== Anionic polar metabolites in met6 yeast at the start of methionine restriction (HILIC, negative mode) ==

Yeast of the CEN.PK background lacking MET6, the methionine synthase, were grown with methionine, then washed into methionine-free medium. This sample was quenched at the time of removal. Organic acids, sugar phosphates and nucleotides were measured by targeted HILIC-MS/MS in negative ion mode.

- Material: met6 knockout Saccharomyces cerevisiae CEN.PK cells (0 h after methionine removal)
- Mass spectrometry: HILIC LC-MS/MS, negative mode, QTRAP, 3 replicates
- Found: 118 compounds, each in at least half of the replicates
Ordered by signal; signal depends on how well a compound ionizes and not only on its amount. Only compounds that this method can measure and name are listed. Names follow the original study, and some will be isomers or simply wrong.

myo-Inositol; NAD+; Glutathione; 2-Isopropylmalic acid; Glutathione disulfide; Hexose phosphate; Orotic acid; 1,3-Bisphosphoglyceric acid; Malic acid; S-Adenosylhomocysteine; UDP-glucose; Trehalose; Lactic acid; ADP; 2-Hydroxyglutaric acid.
Uracil; Glyceraldehyde 3-phosphate; dGDP; UDP-N-acetylglucosamine; NADH; NADP+; Kynurenic acid; Dihydroxyacetone phosphate; Fructose 6-phosphate; Citramalic acid; Sedoheptulose 1,7-bisphosphate; Maleic acid; Glucose 6-phosphate; Gluconic acid; Acetoacetic acid.
Citraconic acid; Methylmalonic acid; 4-Pyridoxic acid; Succinic acid; Erythrose 4-phosphate; Ribose 1-phosphate; Aminoadipic acid; Shikimate 3-phosphate; 2-Oxoglutaric acid; Citric acid; Inosine; dGTP; Acetylphosphate; Fumaric acid; ATP.
2-Oxoisovaleric acid; IDP; Uric acid; cis-Aconitic acid; 4-Hydroxybenzoic acid; Glycerol 3-phosphate; Dihydroorotic acid; N-Acetylglucosamine 1-phosphate; Xanthine; Quinolinic acid; Octulose 8-phosphate; Pyrophosphate; 6-Phosphogluconic acid; Trehalose 6-phosphate; Pantothenic acid.
2-Hydroxyphenylacetic acid; Phosphoenolpyruvic acid; S-Ribosylhomocysteine; Octulose 1,8-bisphosphate; UTP; Deoxyribose 1-phosphate; Allantoic acid; Carbamoyl phosphate; Orotidylic acid; Hypoxanthine; Xanthosine; Indoleacrylic acid; Glucose 1-phosphate; cAMP; Carbamoylaspartic acid.
Glyceric acid; FMN; Isocitric acid; Ascorbic acid; Phenylpyruvic acid; 2-Oxohexanoic acid; Deoxyuridine; 2-Oxo-4-methylthiobutanoic acid; Xanthurenic acid; Hydroxyisocaproic acid; 2,4-Dihydroxybenzoic acid; Pyroglutamic acid; Taurine; Pyruvic acid; Glyoxylic acid.
NADPH; N-Acetylalanine; Oxaloacetic acid; 2-Keto-gluconic acid; CDP-choline; TMP; 6-Phosphogluconolactone; dCDP; Fructose 1,6-bisphosphate; 2,3-Bisphosphoglyceric acid; 3-Phosphoglyceric acid; Thymidine; Farnesyl pyrophosphate; dUMP; Glucaric acid.
Glycolic acid; Phenyllactic acid; Homocysteic acid; CDP; Adenosine 5'-phosphosulfate; Shikimic acid; Gluconolactone; CDP-ethanolamine; Uridine; Indole-3-carboxylic acid; Succinyl-CoA: seen in 2 of 3; 4-Hydroxyphenylpyruvic acid: seen in 2 of 3; Prephenic acid: seen in 2 of 3.

myo-Inositol gives the largest share of the signal (about half), followed by NAD+, reduced glutathione, 2-isopropylmalate (the first intermediate of leucine synthesis) and oxidized glutathione. Glycolytic and pentose phosphate intermediates and TCA-cycle acids are well represented.